PF1622 (n-type ATP pyrophosphatase superfamily), Pyrococcus furiosus

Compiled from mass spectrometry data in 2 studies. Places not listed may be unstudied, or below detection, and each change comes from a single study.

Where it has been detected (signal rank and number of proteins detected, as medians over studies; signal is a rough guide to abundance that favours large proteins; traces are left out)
cultured cells: rank 240 of 720 (1 study)

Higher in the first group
severe heat shock (2 h) vs control — Pyrococcus furiosus DSM 3638 cells — 1.7-fold (n=2)

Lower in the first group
severe heat shock (3 h) vs control — Pyrococcus furiosus DSM 3638 cells — 6.2-fold (n=2)